== Leucine zipper and EF-hand containing transmembrane protein 1 (LETM1), Chlorocebus sabaeus ==

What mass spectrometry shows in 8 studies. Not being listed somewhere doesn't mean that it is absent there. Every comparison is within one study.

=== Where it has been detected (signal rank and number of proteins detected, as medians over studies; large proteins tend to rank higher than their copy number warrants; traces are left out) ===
• COS-7 cells: #560 of 7900 (1 study)
• Vero E6 cells (Chlorocebus sabaeus with Severe acute respiratory syndrome coronavirus 2): #420 of 2900 (6 studies, 340 to 2600)
• Vero E6 cells: #1800 of 5100 (2 studies, 970 to 2700)

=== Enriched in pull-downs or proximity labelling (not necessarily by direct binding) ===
• GFP-Rac1 Q61L pull-down vs GFP alone — anti-GFP pull-downs from transfected COS7 cells — 4.5-fold (n=3)
• GFP-Rac1 P29S/Q61L pull-down vs GFP alone — anti-GFP pull-downs from transfected COS7 cells — 6.1-fold (n=3)